== Drosophila melanogaster pst (GH06117p) ==

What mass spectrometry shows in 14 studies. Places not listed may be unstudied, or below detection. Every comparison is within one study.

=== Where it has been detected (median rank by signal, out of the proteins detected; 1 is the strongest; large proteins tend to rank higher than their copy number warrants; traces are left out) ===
flight muscle	no. 970 of 2200 (1 study)
female reproductive tract	no. 910 of 1700 (1 study)
midgut	no. 870 of 1400 (1 study)
whole body	no. 1700 of 4900 (2 studies, 1500 to 1900)
prepupa	no. 2000 of 6900 (1 study)
larva	no. 1800 of 5100 (2 studies, 1600 to 2000)
head	no. 2100 of 5300 (3 studies, 1100 to 2200)
testis	no. 3000 of 5700 (1 study)

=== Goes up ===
P. entomophila infection (16 h) vs uninfected — dissected guts of adult male Drosophila melanogaster — 1.6-fold (n=5)
P. entomophila infection (16 h) vs uninfected — dissected guts of adult female Drosophila melanogaster — 2.7-fold (n=5)
POLγ exonuclease-deficient mtDNA mutator vs tamas wild-type control — whole third instar Drosophila melanogaster larvae — 1.6-fold (n=4)

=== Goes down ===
RpS3 heterozygous mutant vs wild type — wing imaginal discs of third-instar larvae of Drosophila melanogaster — 1.5-fold (n=3)

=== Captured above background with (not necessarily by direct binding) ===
cytosolic V5-TurboID vs lacZ without TurboID — NeutrAvidin pull-downs of biotinylated proteins from fat body of Drosophila melanogaster larvae 0 h after wing imaginal disc ablation — 5.9-fold (n=3)
Golgi Mgat2-TurboID vs lacZ without TurboID — NeutrAvidin pull-downs of biotinylated proteins from fat body of non-ablated Drosophila melanogaster larvae, sampled at the 0 h time point — 3.7-fold (n=3)
cytosolic V5-TurboID vs lacZ without TurboID — NeutrAvidin pull-downs of biotinylated proteins from fat body of non-ablated Drosophila melanogaster larvae, sampled at the 0 h time point — 9.9-fold (n=3)
Golgi Mgat2-TurboID vs lacZ without TurboID — NeutrAvidin pull-downs of biotinylated proteins from fat body of non-ablated Drosophila melanogaster larvae, sampled at the 6 h time point — 2.7-fold (n=3)
anti-dCoREST pull-down vs IgG control — anti-dCoREST pull-downs from nuclear extracts of Drosophila melanogaster S2 cells — quantified only in anti-dCoREST (n=4)